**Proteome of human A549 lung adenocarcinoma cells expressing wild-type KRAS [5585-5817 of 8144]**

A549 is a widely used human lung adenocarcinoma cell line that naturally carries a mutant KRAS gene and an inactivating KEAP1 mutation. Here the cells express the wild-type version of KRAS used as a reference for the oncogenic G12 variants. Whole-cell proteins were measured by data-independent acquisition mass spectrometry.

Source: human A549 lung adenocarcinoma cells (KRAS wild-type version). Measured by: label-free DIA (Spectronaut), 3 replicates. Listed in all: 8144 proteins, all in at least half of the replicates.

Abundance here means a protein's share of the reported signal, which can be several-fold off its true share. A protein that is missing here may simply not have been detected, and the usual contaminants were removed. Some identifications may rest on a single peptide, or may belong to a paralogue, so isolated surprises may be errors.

Engulfment and cell motility protein 1 (ELMO1): 11 ppm; GTP-binding protein 8 (GTPBP8): 11 ppm; Cytochrome c oxidase subunit 8A, mitochondrial (COX8A): 11 ppm; Collagen alpha-1(V) chain (COL5A1): 11 ppm; Mothers against decapentaplegic homolog 1 (SMAD1): 11 ppm; Misshapen-like kinase 1 (MINK1): 11 ppm; RELT-like protein 1 (RELL1): 11 ppm; Methionine synthase (MTR): 11 ppm; Histone-lysine N-methyltransferase EHMT2 (EHMT2): 11 ppm; Trimeric intracellular cation channel type B (TMEM38B): 11 ppm; Peptidyl-prolyl cis-trans isomerase-like 3 (PPIL3): 11 ppm; Voltage-gated potassium channel subunit beta-2 (KCNAB2): 11 ppm; Transducin-like enhancer protein 3 (TLE3): 11 ppm; Glucocorticoid modulatory element-binding protein 1 (GMEB1): 11 ppm; Low-density lipoprotein receptor-related protein 10 (LRP10): 11 ppm; Metalloreductase STEAP2 (STEAP2): 11 ppm; Polycomb protein SUZ12 (SUZ12): 11 ppm; CUE domain-containing protein 2 (CUEDC2): 11 ppm; tRNA (adenine(58)-N(1))-methyltransferase, mitochondrial (TRMT61B): 11 ppm; THO complex subunit 7 (THOC7): 11 ppm; Male-specific lethal 1 homolog (MSL1): 11 ppm; Phosphatidate phosphatase LPIN3 (LPIN3): 11 ppm; Large ribosomal subunit protein bL33m (MRPL33): 11 ppm.
Caspase-2 (CASP2): 11 ppm; BBSome complex member BBS7 (BBS7): 11 ppm; Zinc finger FYVE domain-containing protein 1 (ZFYVE1): 11 ppm; Death domain-containing protein CRADD (CRADD): 11 ppm; Histone chaperone ASF1A (ASF1A): 11 ppm; Ataxin-7-like protein 3B (ATXN7L3B): 11 ppm; Prostaglandin E synthase (PTGES): 11 ppm; Histone acetyltransferase KAT8 (KAT8): 11 ppm; Pleckstrin homology domain-containing family F member 1 (PLEKHF1): 11 ppm; Rootletin (CROCC): 11 ppm; Dematin (DMTN): 11 ppm; Uncharacterized protein C10orf67, mitochondrial (C10orf67): 11 ppm; FAST kinase domain-containing protein 1, mitochondrial (FASTKD1): 11 ppm; MARVEL domain-containing protein 1 (MARVELD1): 11 ppm; TBC1 domain family member 2B (TBC1D2B): 11 ppm; p53 and DNA damage-regulated protein 1 (PDRG1): 11 ppm; 8-oxo-dGDP phosphatase NUDT18 (NUDT18): 11 ppm; Small integral membrane protein 26 (SMIM26): 11 ppm; Alpha/beta hydrolase domain-containing protein 17B (ABHD17B): 11 ppm; Phospholipid-transporting ATPase IH (ATP11A): 11 ppm; Kinesin-like protein KIF22 (KIF22): 11 ppm; Progranulin (GRN): 11 ppm; Vacuolar fusion protein MON1 homolog B (MON1B): 11 ppm.
Mediator of RNA polymerase II transcription subunit 29 (MED29): 11 ppm; Protein MIS12 homolog (MIS12): 11 ppm; Leydig cell tumor 10 kDa protein homolog (C19orf53): 11 ppm; Integrator complex subunit 6 (INTS6): 11 ppm; Alpha-ketoglutarate-dependent dioxygenase alkB homolog 4 (ALKBH4): 11 ppm; YY1-associated factor 2 (YAF2): 11 ppm; Glycerophosphocholine phosphodiesterase GPCPD1 (GPCPD1): 11 ppm; E3 ubiquitin-protein ligase RNF113A (RNF113A): 11 ppm; Tumor suppressor candidate 2 (TUSC2): 11 ppm; Mpv17-like protein 2 (MPV17L2): 11 ppm; TATA box-binding protein-associated factor RNA polymerase I subunit A (TAF1A): 11 ppm; GDP-fucose transporter 1 (SLC35C1): 11 ppm; Anthrax toxin receptor 2 (ANTXR2): 11 ppm; Bifunctional heparan sulfate N-deacetylase/N-sulfotransferase 1 (NDST1): 11 ppm; Proteasome subunit beta type-10 (PSMB10): 11 ppm; Dynactin subunit 6 (DCTN6): 11 ppm; Alkylglycerol monooxygenase (AGMO): 11 ppm; Aurora kinase B (AURKB): 11 ppm; Mediator of RNA polymerase II transcription subunit 8 (MED8): 11 ppm; NAD-dependent protein deacylase sirtuin-6 (SIRT6): 11 ppm; Mitochondrial import inner membrane translocase subunit Tim8 A (TIMM8A): 11 ppm; Serine protease FAM111B (FAM111B): 10 ppm; Protein FAM118B (FAM118B): 10 ppm.
AP-5 complex subunit zeta-1 (AP5Z1): 10 ppm; ADP-ribose glycohydrolase OARD1 (OARD1): 10 ppm; Gamma-secretase subunit APH-1A (APH1A): 10 ppm; Neurobeachin-like protein 1 (NBEAL1): 10 ppm; Centrosomal protein POC5 (POC5): 10 ppm; Large ribosomal subunit protein mL63 (MRPL57): 10 ppm; Cystathionine gamma-lyase (CTH): 10 ppm; Ribitol 5-phosphate transferase FKRP (FKRP): 10 ppm; Armadillo-like helical domain-containing protein 3 (ARMH3): 10 ppm; Calcium-binding and coiled-coil domain-containing protein 2 (CALCOCO2): 10 ppm; Repressor of RNA polymerase III transcription MAF1 homolog (MAF1): 10 ppm; Tumor necrosis factor receptor superfamily member 5 (CD40): 10 ppm; Rap guanine nucleotide exchange factor 6 (RAPGEF6): 10 ppm; B-cell lymphoma/leukemia 10 (BCL10): 10 ppm; DnaJ homolog subfamily C member 21 (DNAJC21): 10 ppm; Transmembrane and coiled-coil domain-containing protein 3 (TMCO3): 10 ppm; Probable ATP-dependent RNA helicase DHX35 (DHX35): 10 ppm; Cyclin-dependent kinase 11A (CDK11A): 10 ppm; Transmembrane protein 9B (TMEM9B): 10 ppm; Transcription initiation factor TFIID subunit 10 (TAF10): 10 ppm; Pleckstrin homology domain-containing family A member 5 (PLEKHA5): 10 ppm; Interleukin-1 receptor-associated kinase-like 2 (IRAK2): 10 ppm; Ribosome production factor 2 homolog (RPF2): 10 ppm.
tRNA dimethylallyltransferase (TRIT1): 10 ppm; Sorting nexin-33 (SNX33): 10 ppm; Core-binding factor subunit beta (CBFB): 10 ppm; RING finger protein unkempt homolog (UNK): 10 ppm; Biogenesis of lysosome-related organelles complex 1 subunit 4 (BLOC1S4): 10 ppm; UROS: 10 ppm; Tryptophan--tRNA ligase, mitochondrial (WARS2): 10 ppm; Protein YIPF2 (YIPF2): 10 ppm; Low-density lipoprotein receptor-related protein 8 (LRP8): 10 ppm; Lysosomal thioesterase PPT2 (PPT2): 10 ppm; Sarcoplasmic/endoplasmic reticulum calcium ATPase 1 (ATP2A1): 10 ppm; Microtubule-associated protein 2 (MAP2): 10 ppm; High affinity copper uptake protein 1 (SLC31A1): 10 ppm; CCR4-NOT transcription complex subunit 6 (CNOT6): 10 ppm; Myogenesis-regulating glycosidase (MYORG): 10 ppm; AP-4 complex accessory subunit RUSC1 (RUSC1): 10 ppm; Nuclear nucleic acid-binding protein C1D (C1D): 10 ppm; Peroxisomal membrane protein 11C (PEX11G): 10 ppm; Protein GPR108 (GPR108): 10 ppm; Synaptosomal-associated protein 23 (SNAP23): 10 ppm; Hepatoma-derived growth factor-related protein 3 (HDGFL3): 10 ppm; Pericentrin (PCNT): 10 ppm; Splicing regulator SDE2 (SDE2): 10 ppm.
Microtubule-associated protein tau (MAPT): 10 ppm; Mitochondrial import inner membrane translocase subunit TIM14 (DNAJC19): 10 ppm; Membrane-associated phosphatidylinositol transfer protein 1 (PITPNM1): 10 ppm; F-box only protein 6 (FBXO6): 10 ppm; Polyamine-modulated factor 1 (PMF1): 10 ppm; EKC/KEOPS complex subunit LAGE3 (LAGE3): 10 ppm; PHD finger protein 3 (PHF3): 10 ppm; Protein phosphatase EYA3 (EYA3): 10 ppm; G patch domain-containing protein 1 (GPATCH1): 10 ppm; Bax inhibitor 1 (TMBIM6): 10 ppm; Nephrocystin-3 (NPHP3): 10 ppm; Nuclear factor 1 B-type (NFIB): 10 ppm; Ribonuclease P/MRP protein subunit POP5 (POP5): 10 ppm; 5-taurinomethyluridine-[tRNA] synthase subunit MTO1, mitochondrial (MTO1): 10 ppm; Retinoic acid-induced protein 1 (RAI1): 10 ppm; Endonuclease/exonuclease/phosphatase family domain-containing protein 1 (EEPD1): 10 ppm; Intermembrane lipid transfer protein VPS13D (VPS13D): 10 ppm; tRNA wybutosine-synthesizing protein 3 homolog (TYW3): 10 ppm; Two pore channel protein 1 (TPCN1): 10 ppm; NAD-dependent protein deacetylase sirtuin-2 (SIRT2): 10 ppm; 12S rRNA N(4)-cytidine methyltransferase METTL15 (METTL15): 10 ppm; Membrane-bound transcription factor site-2 protease (MBTPS2): 10 ppm; Insulin receptor substrate 1 (IRS1): 10 ppm.
cGMP-dependent protein kinase 1 (PRKG1): 10 ppm; Origin recognition complex subunit 6 (ORC6): 10 ppm; Transmembrane protein 106C (TMEM106C): 10 ppm; TATA-box-binding protein (TBP): 10 ppm; Segment polarity protein dishevelled homolog DVL-1 (DVL1): 10 ppm; Uracil phosphoribosyltransferase homolog (UPRT): 10 ppm; Tetraspanin-9 (TSPAN9): 10 ppm; Integrator complex assembly factor WDR73 (WDR73): 9.9 ppm; Ribosomal biogenesis factor (RBIS): 9.9 ppm; Serine/threonine-protein kinase TAO2 (TAOK2): 9.9 ppm; Bcl-2-like protein 12 (BCL2L12): 9.9 ppm; Separin (ESPL1): 9.9 ppm; Transmembrane protein 135 (TMEM135): 9.9 ppm; Zinc finger MYM-type protein 1 (ZMYM1): 9.9 ppm; Biogenesis of lysosome-related organelles complex 1 subunit 3 (BLOC1S3): 9.9 ppm; Cytosolic arginine sensor for mTORC1 subunit 1 (CASTOR1): 9.9 ppm; Cytosolic endo-beta-N-acetylglucosaminidase (ENGASE): 9.9 ppm; Pentatricopeptide repeat-containing protein 2, mitochondrial (PTCD2): 9.9 ppm; Ras-related GTP-binding protein A (RRAGA): 9.9 ppm; Transmembrane protein 17 (TMEM17): 9.9 ppm; Proteasome assembly chaperone 3 (PSMG3): 9.9 ppm; Angiogenic factor with G patch and FHA domains 1 (AGGF1): 9.9 ppm; Growth factor receptor-bound protein 10 (GRB10): 9.8 ppm.
THAP domain-containing protein 11 (THAP11): 9.8 ppm; Pantothenate kinase 2, mitochondrial (PANK2): 9.8 ppm; Phosphopantothenoylcysteine decarboxylase (PPCDC): 9.8 ppm; Arginine-glutamic acid dipeptide repeats protein (RERE): 9.8 ppm; H(+)/Cl(-) exchange transporter 5 (CLCN5): 9.8 ppm; Transmembrane protein 222 (TMEM222): 9.8 ppm; Complement C4-B (C4B): 9.8 ppm; Radical S-adenosyl methionine domain-containing protein 1, mitochondrial (RSAD1): 9.8 ppm; Cullin-7 (CUL7): 9.8 ppm; Protein phosphatase PTC7 homolog (PPTC7): 9.8 ppm; Pecanex-like protein 3 (PCNX3): 9.8 ppm; Importin-13 (IPO13): 9.8 ppm; LIM domain-containing protein ajuba (AJUBA): 9.8 ppm; Box C/D snoRNA protein 1 (ZNHIT6): 9.8 ppm; DNA-directed RNA polymerases I, II, and III subunit RPABC5 (POLR2L): 9.7 ppm; Androgen-induced gene 1 protein (AIG1): 9.7 ppm; Plexin-A1 (PLXNA1): 9.7 ppm; Ubiquinol-cytochrome c reductase complex assembly factor 4 (UQCC4): 9.7 ppm; Pro-neuregulin-1, membrane-bound isoform (NRG1): 9.7 ppm; Cryptochrome-1 (CRY1): 9.7 ppm; Transmembrane protein 50B (TMEM50B): 9.7 ppm; Dihydropyrimidinase-related protein 1 (CRMP1): 9.7 ppm; Low-density lipoprotein receptor-related protein 5 (LRP5): 9.7 ppm.
Non-homologous end-joining factor 1 (NHEJ1): 9.7 ppm; Splicing factor 3B subunit 5 (SF3B5): 9.7 ppm; Transcription initiation factor TFIID subunit 6 (TAF6): 9.7 ppm; Brefeldin A-inhibited guanine nucleotide-exchange protein 3 (ARFGEF3): 9.7 ppm; Actin-related protein 5 (ACTR5): 9.7 ppm; Harmonin (USH1C): 9.7 ppm; Tonsoku-like protein (TONSL): 9.6 ppm; E3 ubiquitin-protein ligase KCMF1 (KCMF1): 9.6 ppm; Biogenesis of lysosome-related organelles complex 1 subunit 6 (BLOC1S6): 9.6 ppm; ATP-binding cassette sub-family C member 5 (ABCC5): 9.6 ppm; Vesicle-associated membrane protein 3 (VAMP3): 9.6 ppm; Trafficking protein particle complex subunit 10 (TRAPPC10): 9.6 ppm; Neutral amino acid transporter 9 (SLC38A9): 9.6 ppm; Zinc finger protein 593 (ZNF593): 9.6 ppm; Poly(A) polymerase gamma (PAPOLG): 9.6 ppm; Transmembrane protein 223 (TMEM223): 9.6 ppm; Multiple epidermal growth factor-like domains protein 9 (MEGF9): 9.6 ppm; Centromere protein N (CENPN): 9.6 ppm; ADP-ribosyl cyclase/cyclic ADP-ribose hydrolase 1 (CD38): 9.6 ppm; Bcl2-associated agonist of cell death (BAD): 9.6 ppm; tRNA pseudouridine(38/39) synthase (PUS3): 9.6 ppm; HAUS augmin-like complex subunit 1 (HAUS1): 9.6 ppm; Protein zer-1 homolog (ZER1): 9.6 ppm.
Speckle targeted PIP5K1A-regulated poly(A) polymerase (TUT1): 9.6 ppm; Leucine-rich repeat-containing G-protein coupled receptor 4 (LGR4): 9.5 ppm; Pro-cathepsin H (CTSH): 9.5 ppm; Sentrin-specific protease 6 (SENP6): 9.5 ppm; Growth factor receptor-bound protein 14 (GRB14): 9.5 ppm; Large ribosomal subunit protein uL30m (MRPL30): 9.5 ppm; Transient receptor potential cation channel subfamily M member 4 (TRPM4): 9.5 ppm; Ubiquitin carboxyl-terminal hydrolase 27 (USP27X): 9.5 ppm; ER lumen protein-retaining receptor 3 (KDELR3): 9.5 ppm; Diphthine--ammonia ligase (DPH6): 9.5 ppm; Cilia- and flagella-associated protein 418 (CFAP418): 9.5 ppm; FHF complex subunit HOOK-interacting protein 1B (FHIP1B): 9.5 ppm; Adenylosuccinate synthetase isozyme 1 (ADSS1): 9.5 ppm; Calcium uniporter regulatory subunit MCUb, mitochondrial (MCUB): 9.5 ppm; Centriolin (CNTRL): 9.5 ppm; Adrenocortical dysplasia protein homolog (ACD): 9.5 ppm; HAUS augmin-like complex subunit 2 (HAUS2): 9.5 ppm; Equilibrative nucleoside transporter 3 (SLC29A3): 9.5 ppm; Phosphatidylinositol N-acetylglucosaminyltransferase subunit H (PIGH): 9.5 ppm; Inactive rhomboid protein 1 (RHBDF1): 9.5 ppm; Protein mono-ADP-ribosyltransferase PARP9 (PARP9): 9.5 ppm; Leucine-zipper-like transcriptional regulator 1 (LZTR1): 9.5 ppm; DGAT1/2-independent enzyme synthesizing storage lipids (TMEM68): 9.4 ppm.
GEM-interacting protein (GMIP): 9.4 ppm; Cardiolipin synthase (CMP-forming) (CRLS1): 9.4 ppm; Tubulin alpha-8 chain (TUBA8): 9.4 ppm.